Title: Plasmodium falciparum PF3D7_0910400 – Selenide water dikinase, putative

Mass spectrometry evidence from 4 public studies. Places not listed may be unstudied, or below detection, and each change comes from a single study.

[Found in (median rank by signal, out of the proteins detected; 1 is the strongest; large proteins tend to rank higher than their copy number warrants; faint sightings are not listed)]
cultured cells (Plasmodium falciparum with Homo sapiens) | no. 380 of 2500 (1 study)
gametocytes | no. 920 of 4300 (1 study)
asexual blood stage (Plasmodium falciparum with Homo sapiens) | no. 1800 of 5900 (1 study)
cultured cells | no. 2100 of 3800 (2 studies, 1600 to 2600)